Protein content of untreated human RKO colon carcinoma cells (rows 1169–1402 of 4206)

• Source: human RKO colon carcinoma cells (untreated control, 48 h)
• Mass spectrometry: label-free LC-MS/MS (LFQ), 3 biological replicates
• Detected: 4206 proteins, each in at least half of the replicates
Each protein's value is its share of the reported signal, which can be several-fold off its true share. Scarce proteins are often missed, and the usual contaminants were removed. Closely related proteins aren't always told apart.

rank	gene	abundance (ppm)	detected in
1169	NIFK	110	3/3
1170	PHPT1	110	3/3
1171	U2SURP	110	3/3
1172	WDR36	110	3/3
1173	DAZAP1	110	3/3
1174	IDE	110	3/3
1175	SNX3	110	3/3
1176	PGM3	110	3/3
1177	NRDC	110	3/3
1178	LSM4	110	3/3
1179	MRPL44	110	3/3
1180	NNMT	110	3/3
1181	PUM3	110	3/3
1182	ENSA	110	3/3
1183	SAE1	110	3/3
1184	CCDC6	110	3/3
1185	PKP3	110	3/3
1186	NUP153	110	3/3
1187	PRKAR2A	110	3/3
1188	PUS7	110	3/3
1189	FAM98B	110	3/3
1190	TUBB2A	110	3/3
1191	PRRC2C	110	3/3
1192	TXNDC12	110	3/3
1193	LUC7L3	110	3/3
1194	UBA2	110	3/3
1195	LPCAT1	100	3/3
1196	LMAN2	100	3/3
1197	CLPX	100	3/3
1198	TOMM40	100	3/3
1199	REXO2	100	3/3
1200	FAM162A	100	3/3
1201	PAFAH1B3	100	3/3
1202	PPP5C	100	3/3
1203	MTCH2	100	3/3
1204	NDUFA10	100	3/3
1205	COX6C	100	3/3
1206	GRWD1	100	3/3
1207	TYMS	100	3/3
1208	SDHA	100	3/3
1209	MRRF	100	3/3
1210	CLINT1	100	3/3
1211	MPHOSPH10	100	3/3
1212	PYCR2	100	3/3
1213	ENY2	100	2/3
1214	RBM25	100	3/3
1215	GTF3C4	100	3/3
1216	EHD4	100	3/3
1217	USO1	100	3/3
1218	PCNP	100	3/3
1219	RAVER1	100	3/3
1220	VAPB	100	3/3
1221	RAB6A	100	3/3
1222	NDUFV1	100	3/3
1223	TXN2	100	3/3
1224	CSDE1	100	3/3
1225	PPP1R12A	100	3/3
1226	ZNRD2	100	3/3
1227	ILKAP	100	3/3
1228	NOP16	100	3/3
1229	BUD31	100	3/3
1230	PDXK	100	3/3
1231	UBE2M	100	3/3
1232	ZC3H15	100	3/3
1233	RNPS1	100	3/3
1234	WDR43	100	3/3
1235	CA2	100	3/3
1236	NUFIP2	100	3/3
1237	PFDN6	100	3/3
1238	VTA1	100	3/3
1239	CAT	99	3/3
1240	SBDS	99	3/3
1241	GFM1	99	3/3
1242	ATL3	99	3/3
1243	PPFIA1	99	3/3
1244	UBTF	99	3/3
1245	SLC16A1	99	3/3
1246	CIAPIN1	98	3/3
1247	RIC8A	98	3/3
1248	SART1	98	3/3
1249	NMT1	98	3/3
1250	NUCB1	98	3/3
1251	ZNF326	97	3/3
1252	DSG2	97	3/3
1253	POLR2H	97	3/3
1254	KRR1	97	3/3
1255	PLPBP	97	3/3
1256	DNAJC9	97	3/3
1257	PRPF40A	96	3/3
1258	EXOSC6	96	3/3
1259	HDAC1	96	3/3
1260	SF3B5	96	3/3
1261	FIS1	96	3/3
1262	SH3GL1	96	3/3
1263	HAT1	95	3/3
1264	TIMM8B	95	3/3
1265	NIT2	95	3/3
1266	UBE2V1	95	3/3
1267	CHCHD3	95	3/3
1268	CUL4B	95	3/3
1269	OGT	95	3/3
1270	SRSF5	94	3/3
1271	PTPN11	94	3/3
1272	UBA3	94	3/3
1273	FHOD1	94	3/3
1274	ARPC4	94	3/3
1275	RTN4	94	3/3
1276	NAE1	94	3/3
1277	UBE2S	94	3/3
1278	PAPOLA	94	3/3
1279	RAB11FIP1	94	3/3
1280	BMS1	94	3/3
1281	LSM5	94	3/3
1282	UBAP2	94	3/3
1283	ATP5IF1	93	3/3
1284	GNPDA1	93	3/3
1285	DCTPP1	93	3/3
1286	PRPS2	93	3/3
1287	LYPLA2	93	3/3
1288	CLASP1	93	3/3
1289	OGA	93	3/3
1290	ABHD10	93	3/3
1291	MOV10	93	3/3
1292	CALD1	93	3/3
1293	GRB2	93	3/3
1294	PDP1	93	3/3
1295	BZW1	93	3/3
1296	DNAJA3	93	3/3
1297	OGDH	93	3/3
1298	GPS1	92	3/3
1299	ABCF1	92	3/3
1300	VRK1	92	3/3
1301	EIF3J	92	3/3
1302	FDPS	91	3/3
1303	CARHSP1	91	3/3
1304	CIRBP	91	3/3
1305	EMD	91	3/3
1306	CHTOP	91	3/3
1307	RAB2A	91	3/3
1308	MRPS22	91	3/3
1309	PRPF3	91	3/3
1310	SRPK1	90	3/3
1311	BAIAP2L1	90	3/3
1312	TMX1	90	3/3
1313	DIABLO	90	3/3
1314	POLA1	90	3/3
1315	DNAJC2	89	3/3
1316	NDUFAF2	89	3/3
1317	TTC1	89	3/3
1318	CCDC86	89	3/3
1319	NUP88	89	3/3
1320	CRKL	89	3/3
1321	VASP	89	3/3
1322	FAM136A	89	3/3
1323	CDC73	89	3/3
1324	GORASP2	89	3/3
1325	LAMC1	88	3/3
1326	PGAM5	88	3/3
1327	PDHA1	88	3/3
1328	COPS6	88	3/3
1329	PLS1	88	3/3
1330	YARS2	88	3/3
1331	AFG2A	88	3/3
1332	UCHL5	88	3/3
1333	THNSL1	88	3/3
1334	SEC23IP	88	3/3
1335	CIAO2B	87	3/3
1336	NOC3L	87	3/3
1337	SEC11A/SEC11B	87	3/3
1338	NUP188	87	3/3
1339	FXR1	87	3/3
1340	AK4	87	3/3
1341	PTRH2	87	3/3
1342	CUTA	87	3/3
1343	EXOSC3	87	3/3
1344	ATAD3B	86	3/3
1345	PTGR1	86	3/3
1346	OCIAD1	86	3/3
1347	MSH2	86	3/3
1348	SLC4A1AP	86	3/3
1349	THOP1	86	3/3
1350	H1-0	86	3/3
1351	SKIC8	86	3/3
1352	NCKAP1	86	3/3
1353	KIF4A	86	3/3
1354	HMBS	86	3/3
1355	AAMP	86	3/3
1356	USP39	86	3/3
1357	UFD1	85	3/3
1358	MX1	85	3/3
1359	SDCBP	85	3/3
1360	PUM1	85	3/3
1361	MEMO1	85	3/3
1362	CSTF2	85	3/3
1363	RBM12	85	3/3
1364	FIP1L1	85	3/3
1365	HMGCS1	85	3/3
1366	CELF1	85	3/3
1367	CNOT1	85	3/3
1368	VPS29	84	3/3
1369	PDXDC1	84	3/3
1370	PSMD10	84	3/3
1371	TOP2B	84	3/3
1372	TOR1AIP1	84	3/3
1373	DDX56	84	3/3
1374	SNRPB/SNRPN	84	3/3
1375	FAM3C	84	3/3
1376	CRK	84	3/3
1377	H1-10	84	3/3
1378	PITPNB	83	3/3
1379	YBX3	83	3/3
1380	SRPRA	83	3/3
1381	LAMTOR1	83	3/3
1382	PBDC1	83	3/3
1383	H1-3	83	2/3
1384	GCDH	83	3/3
1385	ARHGAP1	83	3/3
1386	SMAP	83	3/3
1387	CPNE1	83	3/3
1388	NDUFS2	83	3/3
1389	FTL	82	3/3
1390	ILK	82	3/3
1391	UCHL3	82	3/3
1392	AGL	82	3/3
1393	LACTB2	82	3/3
1394	CHCHD2	82	3/3
1395	KRAS	82	3/3
1396	NOL6	82	3/3
1397	GLG1	82	3/3
1398	HEXIM1	82	3/3
1399	ARPC1B	82	3/3
1400	NDUFB10	82	3/3
1401	GTPBP1	82	3/3
1402	TMEM43	82	3/3